# Daphnia magna Complex I-B17 (APZ42_032509)

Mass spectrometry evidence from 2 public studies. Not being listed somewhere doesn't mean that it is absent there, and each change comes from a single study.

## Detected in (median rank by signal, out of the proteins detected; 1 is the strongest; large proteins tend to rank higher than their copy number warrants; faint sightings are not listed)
* whole body [no. 570 of 4400 (1 study)]
* gut [no. 730 of 5000 (1 study)]
* whole organism [no. 740 of 2300 (1 study)]